# RGS5 – Regulator of G-protein signaling 5 in Homo sapiens

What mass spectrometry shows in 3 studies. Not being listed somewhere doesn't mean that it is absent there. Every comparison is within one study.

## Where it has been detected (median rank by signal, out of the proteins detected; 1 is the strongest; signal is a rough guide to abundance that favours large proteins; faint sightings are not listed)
  iPSC-derived neural stem cells (Homo sapiens with Zika virus) | no. 510 of 1500 (1 study)
  SK-N-BE(2) cells | no. 5200 of 7600 (1 study)

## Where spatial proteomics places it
  cytosol | NCI-H2009 cells